# HK1 Hexokinase-1 in Bos taurus

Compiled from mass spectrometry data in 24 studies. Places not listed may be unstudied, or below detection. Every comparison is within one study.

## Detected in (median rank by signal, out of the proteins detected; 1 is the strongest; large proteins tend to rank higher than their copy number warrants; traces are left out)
sperm	no. 77 of 1700 (3 studies, 29 to 79)
MDBK cells	no. 110 of 3100 (1 study)
MDBK cells (Bos taurus with Caprine alphaherpesvirus 1)	no. 120 of 3100 (1 study)
submandibular gland	no. 140 of 3100 (1 study)
myoblasts	no. 300 of 4800 (1 study)
cerebral cortex	no. 160 of 1200 (1 study)
arcuate nucleus	no. 340 of 4300 (1 study)
granulosa cells	no. 360 of 4100 (1 study)
testis	no. 410 of 4400 (1 study)
corpus luteum	no. 290 of 1700 (1 study)
anterior pituitary	no. 440 of 3800 (1 study)
endometrial epithelial cells	no. 310 of 1700 (1 study)
cumulus cells	no. 350 of 2100 (1 study)
rumen epithelium	no. 480 of 3000 (1 study)
blastocyst	no. 520 of 2200 (2 studies, 500 to 540)
8-12 cell embryo	no. 540 of 1600 (1 study)
embryo	no. 840 of 1700 (1 study)
milk somatic cells	no. 890 of 1500 (1 study)
kidney	no. 1700 of 5200 (1 study)
4-6 cell embryo	no. 1100 of 1600 (1 study)

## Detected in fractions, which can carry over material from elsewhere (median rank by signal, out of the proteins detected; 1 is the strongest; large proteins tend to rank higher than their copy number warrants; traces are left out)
seminal plasma, extracellular vesicles	no. 60 of 1800 (1 study)
rod outer segments, membranes	no. 110 of 2900 (1 study)
heart, mitochondria	no. 170 of 3500 (1 study)
retinal rod outer segment discs, membranes	no. 59 of 380 (1 study)

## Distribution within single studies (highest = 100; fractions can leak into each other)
oviduct decellularized extracellular matrix 100, ovarian cortex decellularized extracellular matrix 73, ovarian medulla decellularized extracellular matrix 49, endometrium decellularized extracellular matrix 27

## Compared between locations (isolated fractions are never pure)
Bos taurus decellularized extracellular matrix; endometrium vs oviduct: 2.9x lower (n=10)